## Sus scrofa U6 snRNA-associated Sm-like protein LSm5 (LSM5) [ENSSSCP00000025145.1]

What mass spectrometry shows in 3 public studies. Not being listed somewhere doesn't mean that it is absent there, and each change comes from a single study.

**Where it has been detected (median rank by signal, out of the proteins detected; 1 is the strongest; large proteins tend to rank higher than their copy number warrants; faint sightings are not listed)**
• lung [rank 1500 of 6100 (1 study)]
• heart left ventricle [rank 2100 of 3500 (1 study)]

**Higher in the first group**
• 6 months vs 0 months old, large-body Lijiang pigs, in longissimus dorsi muscle of large-body Lijiang pigs: 3.5× (n=3)
• 6 months vs 0 months old, small-body Lijiang pigs, in longissimus dorsi muscle of small-body Lijiang pigs: 3.6× (n=3)

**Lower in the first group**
• endpoint after lipopolysaccharide-induced lung injury vs before injury, in lung biopsies of anaesthetised Yorkshire pigs: 12× (n=5)